**Canis lupus F11 Prekallikrein**

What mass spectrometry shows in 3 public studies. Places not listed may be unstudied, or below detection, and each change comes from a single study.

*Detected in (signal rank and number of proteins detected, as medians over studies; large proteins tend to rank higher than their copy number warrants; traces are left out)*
cerebrospinal fluid | rank 220 of 1000 (1 study)
mammary tumor | rank 890 of 2000 (1 study)

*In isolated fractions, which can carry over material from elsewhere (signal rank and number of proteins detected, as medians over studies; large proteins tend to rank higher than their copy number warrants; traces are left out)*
cerebrospinal fluid, depleted of abundant proteins | rank 96 of 1100 (1 study)
cerebrospinal fluid, SEC fraction 5 | rank 310 of 1200 (1 study)

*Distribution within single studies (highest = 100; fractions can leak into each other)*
fractions of cerebrospinal fluid: depleted of abundant proteins 100, whole 47, SEC fraction 5 15, extracellular vesicles 13, down to SEC fraction 4 9

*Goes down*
uncomplicated babesiosis vs healthy, in serum of domestic dogs: 1.4× (n=18)
complicated babesiosis vs healthy, in serum of domestic dogs: 1.4× (n=14)

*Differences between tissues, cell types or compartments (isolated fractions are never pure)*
SEC fraction 3 (EV-enriched) vs intact CSF, in pooled cerebrospinal fluid from dogs: 3.2× lower (n=3)